SP_0149 D-Methionin-Transportsystem Substrat-bindendes Protein in Streptococcus pneumoniae

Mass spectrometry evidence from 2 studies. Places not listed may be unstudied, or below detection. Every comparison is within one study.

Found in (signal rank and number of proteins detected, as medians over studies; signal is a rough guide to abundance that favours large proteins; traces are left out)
* cultured cells	rank 340 of 1100 (2 studies, 320 to 350)

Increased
* Streptococcus pneumoniae strain BHN100 cultured to exponential phase | in vivo-mimicking metal medium (IVM-CDM) vs standard CDM | 1.7x (n=3)
* Streptococcus pneumoniae strain BHN418 cultured to exponential phase | in vivo-mimicking metal medium (IVM-CDM) vs standard CDM | 1.6x (n=3)